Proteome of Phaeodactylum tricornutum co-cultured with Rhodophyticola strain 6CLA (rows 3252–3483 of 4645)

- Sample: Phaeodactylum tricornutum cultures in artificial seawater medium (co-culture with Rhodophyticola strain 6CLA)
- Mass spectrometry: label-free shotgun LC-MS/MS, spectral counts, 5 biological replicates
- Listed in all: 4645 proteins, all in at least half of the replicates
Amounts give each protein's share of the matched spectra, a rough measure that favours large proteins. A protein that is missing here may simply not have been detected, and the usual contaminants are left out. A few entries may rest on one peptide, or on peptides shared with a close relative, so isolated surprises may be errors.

| Id | Protein | Share (ppm) | Found in |
| --- | --- | --- | --- |
| Phatr3_J21557.p1 | Predicted protein {ECO:0000313 | 37 | 5/5 |
| 2746669422 | Ga0206392_1674 3-oxoacid CoA-transferase subunit B [uncultured Rhodobacteriaceae sp. PT6CLA] | 37 | 4/5 |
| Phatr3_J23865.p1 | Predicted protein {ECO:0000313 | 37 | 4/5 |
| 2746671002 | Ga0206392_3254 ATP synthase F1 subcomplex delta subunit [uncultured Rhodobacteriaceae sp. PT6CLA] | 37 | 5/5 |
| Phatr3_EG02433.p1 |  | 37 | 5/5 |
| Phatr3_J36770.p1 | Predicted protein {ECO:0000313 | 37 | 5/5 |
| CUPD | Predicted protein {ECO:0000313 | 37 | 5/5 |
| PGP_2 | Phosphoglycolate phosphatase {ECO:0000313 | 37 | 5/5 |
| TAL | Transaldolase {ECO:0000256 | 37 | 5/5 |
| 2746668724 | Ga0206392_0976 zinc transport system substrate-binding protein [uncultured Rhodobacteriaceae sp. PT6CLA] | 37 | 5/5 |
| Phatr3_J49658.p1 | Predicted protein {ECO:0000313 | 37 | 5/5 |
| Phatr3_J45390.p1 | Predicted protein {ECO:0000313 | 37 | 5/5 |
| Phatr3_J46332.p1 | Predicted protein {ECO:0000313 | 37 | 5/5 |
| 2746669446 | Ga0206392_1698 membrane protease FtsH catalytic subunit [uncultured Rhodobacteriaceae sp. PT6CLA] | 37 | 5/5 |
| Phatr3_J50039.p1 | Predicted protein {ECO:0000313 | 37 | 4/5 |
| Phatr3_J15516.p1 | Predicted protein {ECO:0000313 | 37 | 4/5 |
| Phatr3_J44715.p1 | Predicted protein {ECO:0000313 | 37 | 5/5 |
| Phatr3_J47325.p1 | Predicted protein {ECO:0000313 | 37 | 5/5 |
| Phatr3_J39711.p1 | Predicted protein {ECO:0000313 | 37 | 5/5 |
| Phatr3_J47329.p1 | Predicted protein {ECO:0000313 | 37 | 5/5 |
| Phatr3_J5588.p1 | Predicted protein {ECO:0000313 | 37 | 5/5 |
| Phatr3_J12436.p1 | Predicted protein {ECO:0000313 | 37 | 5/5 |
| Phatr3_J3211.p1 | Predicted protein {ECO:0000313 | 37 | 5/5 |
| Phatr3_J43611.p1 | Predicted protein {ECO:0000313 | 37 | 5/5 |
| Phatr3_J48258.p1 | Predicted protein {ECO:0000313 | 37 | 5/5 |
| Phatr3_J6288.p1 | Predicted protein {ECO:0000313 | 37 | 5/5 |
| Phatr3_J47332.p1 | Predicted protein {ECO:0000313 | 37 | 5/5 |
| FBPC4 | Fructose-1,6-bisphosphatase {ECO:0000313 | 37 | 5/5 |
| Phatr3_draftJ1042.p1 | Predicted protein {ECO:0000313 | 37 | 5/5 |
| Phatr3_J44978.p1 | Predicted protein {ECO:0000313 | 37 | 5/5 |
| Phatr3_J33512.p1 | Predicted protein {ECO:0000313 | 37 | 4/5 |
| Phatr3_EG01206.p1 |  | 37 | 5/5 |
| Phatr3_J48809.p1 |  | 37 | 5/5 |
| Phatr3_J48742.p1 | Predicted protein {ECO:0000313 | 37 | 5/5 |
| Phatr3_EG01920.p1 |  | 37 | 5/5 |
| Phatr3_EG02501.p1 | Predicted protein {ECO:0000313 | 37 | 5/5 |
| Phatr3_J18693.p1 |  | 37 | 5/5 |
| Phatr3_J49140.p1 | Predicted protein {ECO:0000313 | 37 | 4/5 |
| Phatr3_draftJ1767.p1 | Predicted protein {ECO:0000313 | 37 | 5/5 |
| 2746668621 | Ga0206392_0873 pre-peptidase [uncultured Rhodobacteriaceae sp. PT6CLA] | 37 | 5/5 |
| Phatr3_J43917.p1 | Predicted protein {ECO:0000313 | 37 | 4/5 |
| Phatr3_J33218.p1 | Predicted protein {ECO:0000313 | 37 | 5/5 |
| Phatr3_J40282.p1 | Predicted protein {ECO:0000313 | 37 | 5/5 |
| 2746669039 | Ga0206392_1291 sulfoacetaldehyde acetyltransferase [uncultured Rhodobacteriaceae sp. PT6CLA] | 37 | 5/5 |
| 2746668171 | Ga0206392_0423 carbohydrate ABC transporter substrate-binding protein (CUT1 family) [uncultured Rhodobacteriaceae sp. PT6CLA] | 37 | 5/5 |
| Phatr3_J33731.p1 | Predicted protein {ECO:0000313 | 37 | 5/5 |
| Phatr3_J47268.p1 | Predicted protein {ECO:0000313 | 37 | 5/5 |
| Phatr3_J13395.p1 | Predicted protein {ECO:0000313 | 37 | 5/5 |
| Phatr3_EG02307.p1 | Predicted protein {ECO:0000313 | 37 | 5/5 |
| Phatr3_J42646.p1 | Predicted protein {ECO:0000313 | 37 | 5/5 |
| Phatr3_J43639.p1 | Predicted protein {ECO:0000313 | 37 | 5/5 |
| Phatr3_J54072.p1 |  | 37 | 5/5 |
| Phatr3_J43232.p1 | Predicted protein {ECO:0000313 | 37 | 5/5 |
| Phatr3_J41785.p1 | Predicted protein {ECO:0000313 | 37 | 5/5 |
| Phatr3_J40578.p1 | Predicted protein {ECO:0000313 | 37 | 5/5 |
| PHATRDRAFT_47020 | Anamorsin homolog | 37 | 5/5 |
| DRR2 | Diatom response regulator 2 {ECO:0000313 | 37 | 4/5 |
| 2746668235 | Ga0206392_0487 Iron-regulated ABC transporter membrane component SufB [uncultured Rhodobacteriaceae sp. PT6CLA] | 37 | 5/5 |
| Phatr3_J5491.p1 | Predicted protein {ECO:0000313 | 37 | 5/5 |
| PT-MAD1 | Mitotic spindle assembly checkpoint protein {ECO:0000313 | 36 | 4/5 |
| Phatr3_J21039.p1 | Predicted protein {ECO:0000313 | 33 | 5/5 |
| Phatr3_J12877.p1 | Predicted protein {ECO:0000313 | 33 | 5/5 |
| ADY18519.1 | ribosomal protein L14 (mitochondrion) | 33 | 5/5 |
| Phatr3_EG01095.p1 |  | 33 | 5/5 |
| Phatr3_J49054.p1 | Predicted protein {ECO:0000313 | 33 | 5/5 |
| CRTISO1 | Carotenoid isomerase {ECO:0000313 | 33 | 5/5 |
| Phatr3_J46675.p1 | Predicted protein {ECO:0000313 | 33 | 5/5 |
| Phatr3_EG02564.p1 | Predicted protein {ECO:0000313 | 33 | 5/5 |
| Phatr3_EG01812.p1 |  | 33 | 5/5 |
| Phatr3_J10670.p1 | Predicted protein {ECO:0000313 | 33 | 5/5 |
| 2746668592 | Ga0206392_0844 winged helix family two component transcriptional regulator [uncultured Rhodobacteriaceae sp. PT6CLA] | 33 | 5/5 |
| Phatr3_J50043.p1 | Predicted protein {ECO:0000313 | 33 | 4/5 |
| Phatr3_draftJ375.p1 |  | 33 | 5/5 |
| Phatr3_J38227.p1 | Predicted protein {ECO:0000313 | 33 | 5/5 |
| AP4SIGMA | Predicted protein {ECO:0000313 | 33 | 5/5 |
| Phatr3_J13922.p1 | Predicted protein {ECO:0000313 | 33 | 5/5 |
| Phatr3_J47184.p1 | Predicted protein {ECO:0000313 | 33 | 5/5 |
| Phatr3_J27082.p1 | Predicted protein {ECO:0000313 | 33 | 5/5 |
| Phatr3_J45635.p1 | Predicted protein {ECO:0000313 | 33 | 5/5 |
| 2746669677 | Ga0206392_1929 transaldolase [uncultured Rhodobacteriaceae sp. PT6CLA] | 33 | 5/5 |
| HY2 | Predicted protein {ECO:0000313 | 33 | 5/5 |
| Phatr3_J43498.p1 | Predicted protein {ECO:0000313 | 33 | 4/5 |
| Phatr3_EG00186.p1 |  | 33 | 5/5 |
| Phatr3_J54505.p1 | Predicted protein {ECO:0000313 | 33 | 5/5 |
| Phatr3_J14787.p1 | Predicted protein {ECO:0000313 | 33 | 5/5 |
| Phatr3_J47950.p1 | Predicted protein {ECO:0000313 | 33 | 4/5 |
| Phatr3_J45247.p1 | Predicted protein {ECO:0000313 | 33 | 5/5 |
| Phatr3_J49630.p1 | Predicted protein {ECO:0000313 | 33 | 5/5 |
| Phatr3_J47595.p1 | Predicted protein {ECO:0000313 | 33 | 5/5 |
| Phatr3_J50517.p1 | Predicted protein {ECO:0000313 | 33 | 5/5 |
| ADY18526.1 | ribosomal protein S3 (mitochondrion) | 33 | 5/5 |
| Phatr3_EG02363.p1 | Glycerol-3-phosphate dehydrogenase | 33 | 5/5 |
| Phatr3_J48979.p1 | Predicted protein {ECO:0000313 | 33 | 5/5 |
| 2746670750 | Ga0206392_3002 2-dehydro-3-deoxyphosphooctonate aldolase (KDO 8-P synthase) [uncultured Rhodobacteriaceae sp. PT6CLA] | 33 | 5/5 |
| Phatr3_EG02603.p1 | Predicted protein {ECO:0000313 | 33 | 5/5 |
| Phatr3_J44977.p1 | Predicted protein {ECO:0000313 | 33 | 5/5 |
| Phatr3_J28009.p1 | Predicted protein {ECO:0000313 | 33 | 5/5 |
| 2746668063 | Ga0206392_0315 integration host factor subunit alpha [uncultured Rhodobacteriaceae sp. PT6CLA] | 33 | 5/5 |
| Phatr3_J14756.p1 | Predicted protein {ECO:0000313 | 33 | 5/5 |
| Phatr3_draftJ1463.p1 | Predicted protein {ECO:0000313 | 33 | 5/5 |
| Phatr3_J43234.p1 | Predicted protein {ECO:0000313 | 33 | 5/5 |
| Phatr3_J45174.p1 | Predicted protein {ECO:0000313 | 33 | 5/5 |
| Phatr3_J44790.p1 | Predicted protein {ECO:0000313 | 33 | 4/5 |
| Phatr3_J45367.p1 | Predicted protein {ECO:0000313 | 33 | 5/5 |
| Phatr3_EG02495.p1 |  | 33 | 5/5 |
| Phatr3_J5286.p1 | Predicted protein {ECO:0000313 | 33 | 5/5 |
| Phatr3_J48984.p1 | Predicted protein {ECO:0000313 | 33 | 5/5 |
| Phatr3_J49200.p1 | Predicted protein {ECO:0000313 | 33 | 4/5 |
| Phatr3_J1864.p1 | Predicted protein {ECO:0000313 | 33 | 5/5 |
| Phatr3_EG01322.p1 |  | 33 | 5/5 |
| Phatr3_J9168.p1 | Predicted protein {ECO:0000313 | 33 | 5/5 |
| Phatr3_J33675.p1 | Predicted protein {ECO:0000313 | 33 | 4/5 |
| HELICASE_4 | Predicted protein {ECO:0000313 | 33 | 5/5 |
| Phatr3_J45715.p1 | Predicted protein {ECO:0000313 | 33 | 5/5 |
| Phatr3_J12113.p1 | Predicted protein {ECO:0000313 | 33 | 5/5 |
| Phatr3_EG02594.p1 | Predicted protein {ECO:0000313 | 33 | 4/5 |
| 2746670936 | Ga0206392_3188 hypothetical protein [uncultured Rhodobacteriaceae sp. PT6CLA] | 33 | 5/5 |
| Phatr3_J34675.p1 | Predicted protein {ECO:0000313 | 33 | 4/5 |
| 2746671185 | Ga0206392_3437 serine protease Do [uncultured Rhodobacteriaceae sp. PT6CLA] | 33 | 4/5 |
| Phatr3_J46063.p1 | Predicted protein {ECO:0000313 | 33 | 5/5 |
| Phatr3_EG02463.p1 | Predicted protein {ECO:0000313 | 33 | 5/5 |
| Phatr3_J44627.p1 |  | 33 | 5/5 |
| Phatr3_J27956.p1 | Predicted protein {ECO:0000313 | 33 | 5/5 |
| Phatr3_EG02108.p1 | Predicted protein {ECO:0000313 | 33 | 5/5 |
| Phatr3_J52285.p1 | Cleavage and polyadenylation specific factor {ECO:0000313 | 33 | 5/5 |
| Phatr3_J49960.p1 | Predicted protein {ECO:0000313 | 33 | 5/5 |
| Phatr3_J39430.p1 | Predicted protein {ECO:0000313 | 33 | 5/5 |
| Phatr3_J44273.p1 | Predicted protein {ECO:0000313 | 33 | 5/5 |
| Phatr3_J28684.p1 |  | 33 | 5/5 |
| Phatr3_J44980.p1 | Predicted protein {ECO:0000313 | 33 | 5/5 |
| CSDB | Selenocysteine lyase {ECO:0000313 | 33 | 5/5 |
| Phatr3_J46943.p1 | Predicted protein {ECO:0000313 | 33 | 5/5 |
| 2746668136 | Ga0206392_0388 peptidylprolyl isomerase [uncultured Rhodobacteriaceae sp. PT6CLA] | 33 | 5/5 |
| Phatr3_J47056.p1 | Predicted protein {ECO:0000313 | 32 | 5/5 |
| 2746668974 | Ga0206392_1226 O-acetylhomoserine sulfhydrylase [uncultured Rhodobacteriaceae sp. PT6CLA] | 32 | 5/5 |
| 2746669764 | Ga0206392_2016 NAD(P)-dependent dehydrogenase (short-subunit alcohol dehydrogenase family) [uncultured Rhodobacteriaceae sp. PT6CLA] | 32 | 5/5 |
| 2746670667 | Ga0206392_2919 LSU ribosomal protein L14P [uncultured Rhodobacteriaceae sp. PT6CLA] | 32 | 5/5 |
| Phatr3_J41029.p1 | Predicted protein {ECO:0000313 | 32 | 5/5 |
| Phatr3_J41348.p1 | Predicted protein {ECO:0000313 | 32 | 5/5 |
| Phatr3_J37372.p1 | Predicted protein {ECO:0000313 | 32 | 5/5 |
| Phatr3_EG00684.p1 |  | 32 | 5/5 |
| Phatr3_J5236.p1 | Predicted protein {ECO:0000313 | 32 | 5/5 |
| Phatr3_draftJ780.p1 | Predicted protein {ECO:0000313 | 32 | 5/5 |
| Phatr3_J11462.p1 | Predicted protein {ECO:0000313 | 32 | 5/5 |
| Phatr3_J48778.p1 | Predicted protein {ECO:0000313 | 32 | 5/5 |
| Phatr3_EG02178.p1 |  | 32 | 5/5 |
| Phatr3_J43730.p1 | Predicted protein {ECO:0000313 | 32 | 5/5 |
| Phatr3_J49660.p1 | Macrophage migration inhibitory factor {ECO:0000313 | 32 | 5/5 |
| 2746668630 | Ga0206392_0882 dihydrolipoamide dehydrogenase [uncultured Rhodobacteriaceae sp. PT6CLA] | 32 | 5/5 |
| Phatr3_J35669.p1 | Predicted protein {ECO:0000313 | 32 | 5/5 |
| Phatr3_J35508.p1 | Predicted protein {ECO:0000313 | 32 | 5/5 |
| Phatr3_J40774.p1 | Predicted protein {ECO:0000313 | 32 | 5/5 |
| Phatr3_J33776.p1 | Predicted protein {ECO:0000313 | 32 | 5/5 |
| Phatr3_J15508.p1 | Predicted protein {ECO:0000313 | 32 | 5/5 |
| Phatr3_J44060.p1 | Predicted protein {ECO:0000313 | 32 | 5/5 |
| Phatr3_J50377.p1 | Predicted protein {ECO:0000313 | 32 | 4/5 |
| Phatr3_J46415.p1 | Predicted protein {ECO:0000313 | 32 | 4/5 |
| Phatr3_J43138.p1 | Predicted protein {ECO:0000313 | 32 | 5/5 |
| Phatr3_EG00435.p1 |  | 32 | 5/5 |
| Phatr3_J32532.p1 | Predicted protein {ECO:0000313 | 32 | 5/5 |
| Phatr3_J41125.p1 | Predicted protein {ECO:0000313 | 32 | 5/5 |
| Phatr3_J46593.p1 | Predicted protein {ECO:0000313 | 32 | 5/5 |
| Phatr3_EG01582.p1 |  | 32 | 5/5 |
| Phatr3_J50148.p1 | Predicted protein {ECO:0000313 | 32 | 5/5 |
| Phatr3_J30154.p1 | Predicted protein {ECO:0000313 | 32 | 4/5 |
| Phatr3_J45749.p1 | Predicted protein {ECO:0000313 | 32 | 4/5 |
| Phatr3_EG00834.p1 |  | 32 | 5/5 |
| Phatr3_J45746.p1 | Predicted protein {ECO:0000313 | 32 | 5/5 |
| Phatr3_J35734.p1 | Predicted protein {ECO:0000313 | 32 | 5/5 |
| Phatr3_J14145.p1 |  | 32 | 5/5 |
| Phatr3_J33329.p1 | Predicted protein {ECO:0000313 | 32 | 4/5 |
| Phatr3_J26061.p1 |  | 32 | 4/5 |
| Phatr3_J17228.p1 | Predicted protein {ECO:0000313 | 32 | 4/5 |
| 2746668041 | Ga0206392_0293 carbon-monoxide dehydrogenase medium subunit [uncultured Rhodobacteriaceae sp. PT6CLA] | 32 | 5/5 |
| Phatr3_J43157.p1 | Predicted protein {ECO:0000313 | 32 | 5/5 |
| Phatr3_J16295.p1 | Predicted protein {ECO:0000313 | 32 | 5/5 |
| 2746669272 | Ga0206392_1524 NAD(P)H-quinone oxidoreductase subunit 5 [uncultured Rhodobacteriaceae sp. PT6CLA] | 32 | 5/5 |
| FSA | Aldolase fructose-6-phosphate-aldolase {ECO:0000313 | 32 | 4/5 |
| 2746669332 | Ga0206392_1584 NAD(P) transhydrogenase alpha subunit [uncultured Rhodobacteriaceae sp. PT6CLA] | 32 | 4/5 |
| Phatr3_J29958.p1 | Predicted protein {ECO:0000313 | 32 | 5/5 |
| Phatr3_EG01594.p1 |  | 32 | 4/5 |
| Phatr3_J50127.p1 | Predicted protein {ECO:0000313 | 32 | 5/5 |
| Phatr3_J44321.p1 | Predicted protein {ECO:0000313 | 32 | 5/5 |
| Phatr3_J39015.p1 | Predicted protein {ECO:0000313 | 32 | 5/5 |
| Phatr3_EG00851.p1 |  | 32 | 5/5 |
| 2746671379 | Ga0206392_3631 TorA maturation chaperone TorD [uncultured Rhodobacteriaceae sp. PT6CLA] | 32 | 5/5 |
| Phatr3_J27286.p1 |  | 32 | 5/5 |
| Phatr3_J17909.p1 |  | 32 | 4/5 |
| Phatr3_EG02574.p1 | Predicted protein {ECO:0000313 | 32 | 5/5 |
| Phatr3_J49989.p1 | Predicted protein {ECO:0000313 | 32 | 5/5 |
| Phatr3_J52304.p1 | Predicted protein {ECO:0000313 | 32 | 5/5 |
| Phatr3_J10398.p1 | Uridine kinase {ECO:0000256 | 32 | 5/5 |
| Phatr3_J13538.p1 | Predicted protein {ECO:0000313 | 32 | 5/5 |
| Phatr3_J50429.p1 | Predicted protein {ECO:0000313 | 32 | 5/5 |
| Phatr3_J45384.p1 | Predicted protein {ECO:0000313 | 32 | 5/5 |
| Phatr3_J40111.p1 | Predicted protein {ECO:0000313 | 32 | 5/5 |
| Phatr3_J45181.p1 | Predicted protein {ECO:0000313 | 32 | 5/5 |
| Phatr3_J40079.p1 | Predicted protein {ECO:0000313 | 32 | 5/5 |
| Phatr3_J44181.p1 | Predicted protein {ECO:0000313 | 32 | 4/5 |
| Phatr3_J46780.p1 | Predicted protein {ECO:0000313 | 32 | 5/5 |
| Phatr3_J42654.p1 | Predicted protein {ECO:0000313 | 32 | 5/5 |
| Phatr3_J44347.p1 | Predicted protein {ECO:0000313 | 32 | 3/5 |
| Phatr3_J42768.p1 | Predicted protein {ECO:0000313 | 32 | 5/5 |
| Phatr3_J43792.p1 | Predicted protein {ECO:0000313 | 32 | 5/5 |
| Phatr3_J31982.p1 | Predicted protein {ECO:0000313 | 32 | 5/5 |
| Phatr3_J54805.p1 |  | 32 | 5/5 |
| Phatr3_J43694.p1 | Predicted protein {ECO:0000313 | 32 | 4/5 |
| Phatr3_J14391.p1 | Predicted protein {ECO:0000313 | 32 | 5/5 |
| Phatr3_J47746.p1 | Predicted protein {ECO:0000313 | 32 | 5/5 |
| Phatr3_J44417.p1 | Predicted protein {ECO:0000313 | 32 | 5/5 |
| Phatr3_J49075.p1 | Predicted protein {ECO:0000313 | 28 | 5/5 |
| Phatr3_J8890.p1 | Predicted protein {ECO:0000313 | 28 | 5/5 |
| Phatr3_J45728.p1 | Predicted protein {ECO:0000313 | 28 | 5/5 |
| Phatr3_J44868.p1 | Predicted protein {ECO:0000313 | 28 | 4/5 |
| Phatr3_EG02583.p1 | Predicted protein {ECO:0000313 | 28 | 5/5 |
| Phatr3_EG00316.p1 |  | 28 | 5/5 |
| Phatr3_J47685.p1 | Predicted protein {ECO:0000313 | 28 | 5/5 |
| Phatr3_J38928.p1 | Predicted protein {ECO:0000313 | 28 | 5/5 |
| Phatr3_J37588.p1 | Predicted protein {ECO:0000313 | 28 | 5/5 |
| Phatr3_J15468.p1 | Predicted protein {ECO:0000313 | 28 | 5/5 |
| Phatr3_J49610.p1 | Exo-1,3-beta-glucosidase {ECO:0000313 | 28 | 5/5 |
| Phatr3_J43779.p1 | Predicted protein {ECO:0000313 | 28 | 5/5 |
| Phatr3_J10458.p1 | Predicted protein {ECO:0000313 | 28 | 5/5 |
| Phatr3_J48060.p1 | Predicted protein {ECO:0000313 | 28 | 5/5 |
| 2746670525 | Ga0206392_2777 NAD(P)-dependent dehydrogenase (short-subunit alcohol dehydrogenase family) [uncultured Rhodobacteriaceae sp. PT6CLA] | 28 | 5/5 |
| Phatr3_J46029.p1 | Predicted protein {ECO:0000313 | 28 | 5/5 |
| Phatr3_J44879.p1 | Predicted protein {ECO:0000313 | 28 | 5/5 |
| Phatr3_J35061.p1 | Predicted protein {ECO:0000313 | 28 | 5/5 |
| Phatr3_EG01128.p1 |  | 28 | 5/5 |
| Phatr3_J18481.p1 |  | 28 | 5/5 |
| 2746670264 | Ga0206392_2516 protein translocase subunit secA [uncultured Rhodobacteriaceae sp. PT6CLA] | 28 | 4/5 |
| Phatr3_J33720.p1 | Predicted protein {ECO:0000313 | 28 | 5/5 |